## Arabidopsis thaliana At5g22620 (Probable 2-carboxy-D-arabinitol-1-phosphatase) [Q9FNJ9]

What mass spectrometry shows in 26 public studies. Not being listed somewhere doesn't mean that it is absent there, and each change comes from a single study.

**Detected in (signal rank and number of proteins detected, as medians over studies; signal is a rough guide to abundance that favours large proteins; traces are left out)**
  leaf: #1700 of 3100 (6 studies, 630 to 1900)
  leaf epidermis (Arabidopsis thaliana with Fusarium graminearum): #1800 of 3600 (1 study)
  seedling: #2500 of 5600 (8 studies, middle half 2200 to 3100)
  rosette: #2300 of 3800 (3 studies, 1700 to 2500)
  whole plant: #2900 of 4800 (4 studies, 2200 to 6100)
  shoot: #2900 of 4400 (3 studies, 1300 to 3800)
  seed: #5300 of 7800 (1 study)

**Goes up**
  72 h white light vs 0 h (etiolated) — whole seedlings of Arabidopsis thaliana Col-0 grown 3 days in the dark — 2-fold (n=3)
  light-grown vs dark-grown — Arabidopsis thaliana cell suspension cultures — 1.7-fold (n=4)
  carbon starvation vs control with carbon — Arabidopsis thaliana Col-0 plants — 1.6-fold (n=4)
  carbon starvation vs control with carbon, in atg5 knockout — Arabidopsis thaliana plants — 1.5-fold (n=4)

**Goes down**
  proUBQ10::sfGFP-MfnG (OMY-producing) vs wild type — shoots of 14-day-old Arabidopsis thaliana seedlings grown on MS Gelzan plates — 2-fold (n=3)
  nitrogen starvation vs control with nitrogen — Arabidopsis thaliana Col-0 plants — 2.4-fold (n=4)
  nitrogen starvation vs control with nitrogen, in atg5 knockout — Arabidopsis thaliana plants — 1.7-fold (n=4)
  nitrogen starvation vs control with nitrogen, in atg7 knockout — Arabidopsis thaliana plants — 4-fold (n=4)
  nitrogen starvation vs control with nitrogen, in atg8 nine-gene mutant — Arabidopsis thaliana plants — 3.3-fold (n=4)